Os12g0174700, Dirigent protein in Oryza sativa

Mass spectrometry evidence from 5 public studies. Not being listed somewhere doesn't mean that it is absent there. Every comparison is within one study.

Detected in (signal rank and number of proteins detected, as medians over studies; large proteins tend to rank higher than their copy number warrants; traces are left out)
- leaf [rank 1800 of 7500 (3 studies, 1800 to 3600)]
- seedling [rank 2100 of 4200 (1 study)]
- shoot [rank 2500 of 4300 (1 study)]
- shoot (Oryza sativa with Rhizoctonia solani) [rank 2700 of 4300 (1 study)]
- seed [rank 3400 of 6000 (1 study)]